Title: macP – Penicillin-binding protein 2a activator MacP in Streptococcus pneumoniae

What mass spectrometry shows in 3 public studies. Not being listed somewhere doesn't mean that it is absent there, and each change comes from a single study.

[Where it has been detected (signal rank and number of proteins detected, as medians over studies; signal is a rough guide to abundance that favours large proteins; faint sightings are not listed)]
- cultured cells: rank 610 of 1100 (2 studies, 590 to 630)

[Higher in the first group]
- RPMI with glucose vs serum [cultures of Streptococcus pneumoniae strain 4559]: 1.6-fold (n=6)
- RPMI with galactose vs serum [cultures of Streptococcus pneumoniae strain 4559]: 1.6-fold (n=6)
- RPMI with glucose vs serum [cultures of Streptococcus pneumoniae strain 947]: 2-fold (n=6)
- RPMI with galactose vs serum [cultures of Streptococcus pneumoniae strain 947]: 2.3-fold (n=6)

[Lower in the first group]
- SPD_0839 overexpression vs empty plasmid control [Streptococcus pneumoniae serotype 2 strain D39 cells]: 2-fold (n=3)

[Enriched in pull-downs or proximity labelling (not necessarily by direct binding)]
- GpsB-FLAG pull-down vs untagged wild-type mock pull-down [anti-FLAG pull-downs from formaldehyde-crosslinked Streptococcus pneumoniae D39 cells grown in BHI medium]: 49-fold (n=3)